XP_020955873.1 – adenylyl cyclase-associated protein 2 in Sus scrofa

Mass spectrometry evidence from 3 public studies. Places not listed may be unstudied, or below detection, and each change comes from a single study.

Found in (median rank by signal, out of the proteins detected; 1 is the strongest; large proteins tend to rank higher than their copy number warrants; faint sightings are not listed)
skeletal muscle; no. 370 of 1800 (2 studies, 350 to 400)
triceps brachii muscle; no. 290 of 950 (1 study)
biceps femoris muscle; no. 320 of 910 (1 study)
skeletal muscle (thigh); no. 450 of 1700 (1 study)
skeletal muscle (upper arm); no. 440 of 1600 (1 study)
heart; no. 490 of 1300 (2 studies, 460 to 520)

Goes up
satellite cells isolated from skeletal muscle of 3-day-old pigs and expanded in culture; differentiated vs proliferating, DMD: 1.9× (n=4)

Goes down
skeletal muscle of domestic pigs; DMD exon 52 deletion vs wild type, younger than 1 week: 1.9× (n=4)